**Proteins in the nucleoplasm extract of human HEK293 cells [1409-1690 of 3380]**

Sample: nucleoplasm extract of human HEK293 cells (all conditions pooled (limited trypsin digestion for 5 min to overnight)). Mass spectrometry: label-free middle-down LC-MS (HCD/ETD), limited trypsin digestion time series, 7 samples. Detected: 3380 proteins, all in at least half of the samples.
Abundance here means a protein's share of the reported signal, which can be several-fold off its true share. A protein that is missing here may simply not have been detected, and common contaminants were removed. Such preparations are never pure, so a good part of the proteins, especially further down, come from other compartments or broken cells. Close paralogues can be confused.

1409. PPHLN1 — 63 ppm, annotated in: nucleus and cytoplasm
1410. CRYZ — 63 ppm, annotated in: cytoplasm
1411. AP2B1 — 63 ppm, annotated in: cell membrane and membrane
1412. HDGFL3 — 62 ppm, annotated in: nucleus
1413. TMSB4X — 62 ppm, annotated in: cytoplasm and cytoskeleton
1414. CCDC12 — 62 ppm
1415. SRBD1 — 62 ppm
1416. AKAP8L — 62 ppm, annotated in: nucleus and pml body
1417. DDAH1 — 62 ppm
1418. MRPL37 — 62 ppm, annotated in: mitochondrion
1419. GDI1 — 62 ppm, annotated in: cytoplasm and Golgi
1420. NDUFV2 — 62 ppm, annotated in: mitochondrion
1421. DMD — 62 ppm, annotated in: cell membrane and sarcolemma
1422. PDE12 — 62 ppm, annotated in: mitochondrion
1423. TIMM10 — 62 ppm, annotated in: mitochondrion
1424. CIZ1 — 62 ppm, annotated in: nucleus
1425. TNPO1 — 62 ppm, annotated in: cytoplasm and nucleus
1426. DR1 — 61 ppm, annotated in: nucleus
1427. S100A11 — 61 ppm, annotated in: cytoplasm and nucleus
1428. MOV10 — 61 ppm, annotated in: cytoplasm and p-body
1429. HELLS — 61 ppm, annotated in: nucleus
1430. MAK16 — 61 ppm, annotated in: nucleus and nucleolus
1431. MRPL38 — 61 ppm, annotated in: mitochondrion
1432. SRP19 — 61 ppm, annotated in: cytoplasm and nucleus
1433. WDHD1 — 61 ppm, annotated in: nucleus and nucleoplasm
1434. PUM3 — 61 ppm, annotated in: nucleus and nucleolus
1435. C19orf53 — 60 ppm
1436. KIF23 — 60 ppm, annotated in: nucleus and cytoplasm
1437. NFS1 — 60 ppm, annotated in: mitochondrion and cytoplasm
1438. ASH2L — 60 ppm, annotated in: nucleus
1439. PSMD3 — 60 ppm
1440. MRPL23 — 60 ppm, annotated in: mitochondrion
1441. CDC40 — 60 ppm, annotated in: nucleus
1442. RBM42 — 60 ppm, annotated in: nucleus and cytoplasm
1443. LSM7 — 59 ppm, annotated in: nucleus
1444. ARF6 — 59 ppm, annotated in: cytoplasm and cytosol
1445. TRRAP — 59 ppm, annotated in: nucleus
1446. CHMP4B — 59 ppm, annotated in: cytoplasm and cytosol
1447. MRPL47 — 59 ppm, annotated in: mitochondrion
1448. CHAMP1 — 59 ppm, annotated in: nucleus and chromosome
1449. NKAP — 59 ppm, annotated in: nucleus
1450. MYO1D — 59 ppm, annotated in: cytoplasm and perikaryon
1451. RNH1 — 59 ppm, annotated in: cytoplasm and nucleus
1452. AKR7A2 — 59 ppm, annotated in: mitochondrion and Golgi
1453. HPRT1 — 59 ppm, annotated in: cytoplasm
1454. FBRS — 59 ppm
1455. DSTN — 58 ppm
1456. SNRPD1 — 58 ppm, annotated in: cytoplasm and cytosol
1457. ZNF207 — 58 ppm, annotated in: nucleus and chromosome
1458. SEC13 — 58 ppm, annotated in: cytoplasmic vesicle and copii-coated vesicle membrane
1459. DLST — 58 ppm, annotated in: mitochondrion and nucleus
1460. ACSL3 — 58 ppm, annotated in: mitochondrion and peroxisome
1461. THOP1 — 58 ppm, annotated in: cytoplasm
1462. TMEM209 — 58 ppm, annotated in: membrane and nucleus
1463. LYRM7 — 58 ppm, annotated in: mitochondrion
1464. TXLNA — 58 ppm
1465. AASS — 58 ppm, annotated in: mitochondrion
1466. POLR2C — 57 ppm, annotated in: nucleus
1467. ETF1 — 57 ppm, annotated in: cytoplasm
1468. DSN1 — 57 ppm, annotated in: nucleus and chromosome
1469. ZNF512B — 57 ppm, annotated in: nucleus
1470. EIF3F — 57 ppm, annotated in: cytoplasm
1471. GLYR1 — 57 ppm, annotated in: nucleus and chromosome
1472. RBM15B — 57 ppm, annotated in: nucleus and nucleoplasm
1473. RBM27 — 57 ppm, annotated in: cytoplasm and nucleus
1474. MYDGF — 57 ppm, annotated in: secreted and endoplasmic reticulum
1475. NOL11 — 57 ppm, annotated in: nucleus and nucleolus
1476. NUP58 — 57 ppm, annotated in: nucleus and nuclear pore complex
1477. SNIP1 — 56 ppm, annotated in: nucleus
1478. DRG1 — 56 ppm, annotated in: nucleus and cytoplasm
1479. PLK1 — 56 ppm, annotated in: nucleus and chromosome
1480. NDUFB7 — 56 ppm, annotated in: mitochondrion
1481. CHRAC1 — 56 ppm, annotated in: nucleus
1482. UPF1 — 56 ppm, annotated in: cytoplasm and p-body
1483. CPS1 — 56 ppm, annotated in: mitochondrion and nucleus
1484. PC — 56 ppm, annotated in: mitochondrion
1485. MTIF2 — 56 ppm, annotated in: mitochondrion
1486. LUC7L — 55 ppm
1487. SEC62 — 55 ppm, annotated in: endoplasmic reticulum
1488. SUN1 — 55 ppm, annotated in: nucleus
1489. POP1 — 55 ppm, annotated in: nucleus and nucleolus
1490. PSMD6 — 55 ppm
1491. NDUFB10 — 55 ppm, annotated in: mitochondrion
1492. ALKBH5 — 55 ppm, annotated in: nucleus
1493. COX7C — 55 ppm, annotated in: mitochondrion
1494. SRI — 54 ppm, annotated in: cytoplasm and sarcoplasmic reticulum membrane
1495. TUBB3 — 54 ppm, annotated in: cytoplasm and cytoskeleton
1496. TRUB1 — 54 ppm, annotated in: nucleus and cytoplasm
1497. CDCA8 — 54 ppm, annotated in: nucleus and nucleolus
1498. UBE2D3/UBE2D2 — 54 ppm, annotated in: cell membrane and endosome membrane
1499. SDR39U1 — 54 ppm
1500. ZYX — 54 ppm, annotated in: cytoplasm and cytoskeleton
1501. NDUFAF4 — 54 ppm, annotated in: mitochondrion and membrane
1502. DHX38 — 54 ppm, annotated in: nucleus
1503. GCDH — 54 ppm, annotated in: mitochondrion
1504. PAF1 — 54 ppm, annotated in: nucleus
1505. NUP43 — 54 ppm, annotated in: chromosome and centromere
1506. NAPA — 54 ppm, annotated in: cell membrane
1507. CHID1 — 54 ppm, annotated in: secreted and lysosome
1508. HIRIP3 — 54 ppm, annotated in: nucleus
1509. ESF1 — 54 ppm, annotated in: nucleus and nucleolus
1510. DDX41 — 53 ppm, annotated in: nucleus and cytoplasm
1511. KGD4 — 53 ppm, annotated in: mitochondrion
1512. HAT1 — 53 ppm, annotated in: nucleus and mitochondrion
1513. GNL2 — 53 ppm, annotated in: nucleus and nucleolus
1514. CDC20 — 53 ppm, annotated in: cytoplasm and cytoskeleton
1515. GLRX5 — 53 ppm, annotated in: mitochondrion
1516. GSTO1 — 53 ppm, annotated in: cytoplasm and cytosol
1517. CERS2 — 53 ppm, annotated in: endoplasmic reticulum
1518. TBRG4 — 53 ppm, annotated in: mitochondrion
1519. SEC11A — 53 ppm, annotated in: endoplasmic reticulum
1520. STX7 — 53 ppm, annotated in: early endosome membrane
1521. NDUFV3 — 53 ppm, annotated in: mitochondrion
1522. PTBP3 — 53 ppm
1523. CHCHD1 — 53 ppm, annotated in: mitochondrion and nucleus
1524. UBXN4 — 53 ppm, annotated in: endoplasmic reticulum and nucleus
1525. FMR1 — 53 ppm, annotated in: cytoplasm and cytoplasmic ribonucleoprotein granule
1526. ARHGEF2 — 53 ppm, annotated in: cytoplasm and cytoskeleton
1527. THOC5 — 53 ppm, annotated in: nucleus and cytoplasm
1528. NOC4L — 53 ppm, annotated in: nucleus and nucleolus
1529. CUX1 — 53 ppm, annotated in: nucleus
1530. TXNDC5 — 53 ppm, annotated in: endoplasmic reticulum
1531. SLC4A7 — 53 ppm, annotated in: basolateral cell membrane and apical cell membrane
1532. ESYT2 — 53 ppm, annotated in: cell membrane and endoplasmic reticulum
1533. GTF3C5 — 53 ppm, annotated in: nucleus
1534. KPNA3 — 52 ppm, annotated in: cytoplasm and nucleus
1535. NIP7 — 52 ppm, annotated in: nucleus and nucleolus
1536. DLG1 — 52 ppm
1537. PSMD1 — 52 ppm
1538. RDH11 — 52 ppm, annotated in: endoplasmic reticulum
1539. OTUB1 — 52 ppm, annotated in: cytoplasm
1540. SNX12 — 52 ppm, annotated in: membrane
1541. A0A0B4J2E5 – Uncharacterized protein — 52 ppm
1542. GADD45GIP1 — 52 ppm, annotated in: mitochondrion and nucleus
1543. SF3B6 — 52 ppm, annotated in: nucleus
1544. KLHL7 — 51 ppm
1545. CKS2 — 51 ppm
1546. SEPHS1 — 51 ppm, annotated in: cell membrane and nucleus
1547. SLC1A5 — 51 ppm, annotated in: cell membrane and melanosome
1548. MRPL50 — 51 ppm, annotated in: mitochondrion
1549. DOCK7 — 51 ppm, annotated in: cell projection and axon
1550. UBR5 — 51 ppm, annotated in: nucleus and cytoplasm
1551. PPIL4 — 51 ppm, annotated in: nucleus
1552. HSP90AB2P — 51 ppm, annotated in: cytoplasm
1553. ORC2 — 51 ppm, annotated in: nucleus
1554. IMP4 — 51 ppm, annotated in: nucleus and nucleolus
1555. CUSTOS — 51 ppm, annotated in: nucleus
1556. ZMYND8 — 51 ppm, annotated in: nucleus and chromosome
1557. RPRD2 — 51 ppm
1558. ITGB1 — 51 ppm, annotated in: cell membrane and cell projection
1559. SASS6 — 51 ppm, annotated in: cytoplasm and cytoskeleton
1560. THOC6 — 51 ppm, annotated in: nucleus
1561. NAA15 — 50 ppm, annotated in: cytoplasm and nucleus
1562. COL6A1 — 50 ppm, annotated in: secreted and extracellular space
1563. SEC61G — 50 ppm, annotated in: endoplasmic reticulum
1564. SUGT1 — 50 ppm, annotated in: cytoplasm and nucleus
1565. PPIL1 — 50 ppm, annotated in: nucleus
1566. TOMM34 — 50 ppm, annotated in: cytoplasm and mitochondrion
1567. BAZ1B — 50 ppm, annotated in: nucleus
1568. G6PD — 50 ppm, annotated in: cytoplasm and cytosol
1569. SGTA — 50 ppm, annotated in: cytoplasm and nucleus
1570. CFDP1 — 50 ppm, annotated in: chromosome and centromere
1571. GSTK1 — 50 ppm, annotated in: peroxisome
1572. BPNT1 — 50 ppm
1573. SMARCB1 — 50 ppm, annotated in: nucleus
1574. ENAH — 50 ppm, annotated in: cytoplasm and cytoskeleton
1575. DHRS4 — 50 ppm, annotated in: peroxisome and nucleus
1576. PTPN1 — 50 ppm, annotated in: endoplasmic reticulum
1577. AK1 — 50 ppm
1578. UBL5 — 50 ppm, annotated in: cytoplasm and nucleus
1579. BCKDK — 50 ppm, annotated in: mitochondrion
1580. RBFOX2 — 50 ppm, annotated in: nucleus and cytoplasm
1581. CETN2 — 50 ppm, annotated in: cytoplasm and cytoskeleton
1582. ARCN1 — 50 ppm, annotated in: cytoplasm and Golgi
1583. USP7 — 50 ppm, annotated in: nucleus and cytoplasm
1584. SYNJ2BP — 49 ppm, annotated in: mitochondrion
1585. RAB2A — 49 ppm, annotated in: endoplasmic reticulum and melanosome
1586. UCHL5 — 49 ppm, annotated in: cytoplasm and nucleus
1587. CTNNB1 — 49 ppm, annotated in: cytoplasm and nucleus
1588. ACOT9 — 49 ppm, annotated in: mitochondrion
1589. ZCCHC9 — 49 ppm, annotated in: nucleus and nucleolus
1590. BLVRB — 49 ppm, annotated in: cytoplasm
1591. UBA52 — 49 ppm, annotated in: cytoplasm and nucleus
1592. ATP6V1A — 49 ppm, annotated in: cytoplasm and cytosol
1593. NOL9 — 49 ppm, annotated in: nucleus and nucleolus
1594. PDAP1 — 49 ppm
1595. TOX4 — 49 ppm, annotated in: nucleus and chromosome
1596. RAB1A — 49 ppm, annotated in: Golgi and endoplasmic reticulum
1597. TRIOBP — 49 ppm, annotated in: nucleus and cytoplasm
1598. DARS1 — 49 ppm, annotated in: cytoplasm and cytosol
1599. DBNL — 49 ppm, annotated in: cytoplasm and cytoskeleton
1600. PHC2 — 48 ppm, annotated in: nucleus
1601. MRPL3 — 48 ppm, annotated in: mitochondrion
1602. TERF2IP — 48 ppm, annotated in: nucleus and cytoplasm
1603. SLC16A1 — 48 ppm, annotated in: cell membrane and basolateral cell membrane
1604. MOGS — 48 ppm, annotated in: endoplasmic reticulum
1605. GORASP2 — 48 ppm, annotated in: Golgi and endoplasmic reticulum
1606. BCKDHB — 48 ppm, annotated in: mitochondrion
1607. MYO1B — 48 ppm
1608. TRMT112 — 48 ppm, annotated in: nucleus and nucleoplasm
1609. CHP1 — 48 ppm, annotated in: nucleus and cytoplasm
1610. HIGD1A — 48 ppm, annotated in: mitochondrion
1611. PAFAH1B3 — 48 ppm, annotated in: cytoplasm
1612. MAP4K4 — 48 ppm, annotated in: cytoplasm
1613. FAHD1 — 47 ppm, annotated in: mitochondrion and cytoplasm
1614. MRPL4 — 47 ppm, annotated in: mitochondrion
1615. BACC1 — 47 ppm, annotated in: nucleus
1616. EIF3J — 47 ppm, annotated in: cytoplasm
1617. ARPC4 — 47 ppm, annotated in: cytoplasm and cytoskeleton
1618. DNAJC11 — 47 ppm, annotated in: mitochondrion
1619. SLC25A22 — 47 ppm, annotated in: mitochondrion
1620. GUK1 — 47 ppm, annotated in: photoreceptor inner segment and cytoplasm
1621. NDUFS7 — 47 ppm, annotated in: mitochondrion
1622. SCAF11 — 47 ppm, annotated in: nucleus
1623. SH3GL1 — 47 ppm, annotated in: cytoplasm and early endosome membrane
1624. DYNLRB1/DYNLRB2 — 47 ppm, annotated in: cytoplasm and cytoskeleton
1625. PCCA — 47 ppm, annotated in: mitochondrion
1626. YWHAG — 47 ppm, annotated in: cytoplasm and cytosol
1627. HBS1L — 47 ppm, annotated in: cytoplasm
1628. CCDC137 — 47 ppm, annotated in: chromosome
1629. WDR74 — 47 ppm, annotated in: nucleus and nucleolus
1630. ZNF318 — 46 ppm, annotated in: nucleus
1631. CD2BP2 — 46 ppm, annotated in: cytoplasm and nucleus
1632. MRPL44 — 46 ppm, annotated in: mitochondrion
1633. SLC30A9 — 46 ppm, annotated in: mitochondrion and nucleus
1634. NUDC — 46 ppm, annotated in: cytoplasm and cytoskeleton
1635. AHSA1 — 46 ppm, annotated in: cytoplasm and cytosol
1636. UTP6 — 46 ppm, annotated in: nucleus and nucleolus
1637. GMDS — 46 ppm
1638. DHX36 — 46 ppm, annotated in: nucleus and cytoplasm
1639. POLRMT — 46 ppm, annotated in: mitochondrion
1640. TRIM33 — 46 ppm, annotated in: nucleus
1641. S100A13 — 46 ppm, annotated in: cytoplasm and secreted
1642. GPD2 — 46 ppm, annotated in: mitochondrion
1643. MAGED2 — 46 ppm
1644. OPA1 — 46 ppm, annotated in: mitochondrion
1645. CDKN2AIP — 46 ppm, annotated in: nucleus and nucleoplasm
1646. CUL4B — 46 ppm, annotated in: cytoplasm and nucleus
1647. PDLIM7 — 46 ppm, annotated in: cytoplasm and cytoskeleton
1648. MCCC1 — 45 ppm, annotated in: mitochondrion
1649. COTL1 — 45 ppm, annotated in: cytoplasm and cytoskeleton
1650. NDC80 — 45 ppm, annotated in: nucleus and chromosome
1651. TARS1 — 45 ppm, annotated in: cytoplasm
1652. SCAMP3 — 45 ppm, annotated in: membrane
1653. MRPL20 — 45 ppm, annotated in: mitochondrion
1654. DDX51 — 45 ppm, annotated in: nucleus and nucleolus
1655. ANXA4 — 45 ppm, annotated in: zymogen granule membrane
1656. MPHOSPH6 — 45 ppm, annotated in: nucleus and nucleolus
1657. RAB6A — 45 ppm, annotated in: Golgi and cytoplasmic vesicle
1658. NARS1 — 45 ppm, annotated in: cytoplasm
1659. TRIP12 — 45 ppm, annotated in: nucleus and nucleoplasm
1660. NSD2 — 45 ppm, annotated in: nucleus and chromosome
1661. CDYL — 45 ppm, annotated in: nucleus and chromosome
1662. RRP7A — 44 ppm, annotated in: nucleus and nucleolus
1663. RSRC1 — 44 ppm, annotated in: nucleus and cytoplasm
1664. MRM3 — 44 ppm, annotated in: mitochondrion
1665. BRD3 — 44 ppm, annotated in: nucleus and chromosome
1666. PNKD — 44 ppm, annotated in: cell membrane and mitochondrion
1667. SNX1 — 44 ppm, annotated in: endosome membrane and Golgi
1668. COA7 — 44 ppm, annotated in: mitochondrion
1669. MAPK1 — 44 ppm, annotated in: cytoplasm and cytoskeleton
1670. ZNF512 — 44 ppm, annotated in: nucleus
1671. TPM2 — 44 ppm, annotated in: cytoplasm and cytoskeleton
1672. NUP160 — 44 ppm, annotated in: nucleus and nuclear pore complex
1673. DYNC1I2 — 44 ppm, annotated in: cytoplasm and cytoskeleton
1674. EXOSC9 — 44 ppm, annotated in: cytoplasm and nucleus
1675. CHD2 — 44 ppm, annotated in: nucleus
1676. PPID — 44 ppm, annotated in: cytoplasm and nucleus
1677. MPHOSPH8 — 44 ppm, annotated in: nucleus and chromosome
1678. TSR1 — 44 ppm, annotated in: nucleus and nucleolus
1679. POLA1 — 44 ppm, annotated in: nucleus and cytoplasm
1680. EMC1 — 44 ppm, annotated in: endoplasmic reticulum
1681. LIMS1 — 44 ppm, annotated in: cell junction and focal adhesion
1682. SLC39A6 — 44 ppm, annotated in: cell membrane and cell projection
1683. DFFA — 43 ppm, annotated in: cytoplasm
1684. LRRFIP2 — 43 ppm
1685. FXR2 — 43 ppm, annotated in: cytoplasm and cytoplasmic ribonucleoprotein granule
1686. BAX — 43 ppm, annotated in: mitochondrion and cytoplasm
1687. PSME1 — 43 ppm
1688. ALDH4A1 — 43 ppm, annotated in: mitochondrion
1689. MGA — 43 ppm, annotated in: nucleus
1690. HAGH — 43 ppm, annotated in: mitochondrion and cytoplasm